TCDM_00258 – Ubiquitin carboxyl-terminal hydrolase, Trypanosoma cruzi

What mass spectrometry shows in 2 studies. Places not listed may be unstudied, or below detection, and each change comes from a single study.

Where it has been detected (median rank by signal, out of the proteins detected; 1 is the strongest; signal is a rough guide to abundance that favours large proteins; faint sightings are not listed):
- cultured cells (Trypanosoma cruzi with Rattus norvegicus)	rank 700 of 3100 (1 study)
- cultured cells	rank 1100 of 3400 (2 studies)

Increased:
- Trypanosoma cruzi Sylvio X10 metacyclic trypomastigotes purified from culture vs Trypanosoma cruzi Sylvio X10 epimastigotes from axenic culture | metacyclic trypomastigotes vs epimastigotes | 1.5x (n=4)
- Trypanosoma cruzi Sylvio X10 amastigotes purified from infected H9-C2 cardiomyocyte cultures vs Trypanosoma cruzi Sylvio X10 epimastigotes from axenic culture | amastigotes vs epimastigotes | 1.8x (n=4)
- Trypanosoma cruzi Sylvio X10 cell culture-derived trypomastigotes from infected H9-C2 cardiomyocyte cultures vs Trypanosoma cruzi Sylvio X10 epimastigotes from axenic culture | cell-derived trypomastigotes vs epimastigotes | 1.5x (n=4)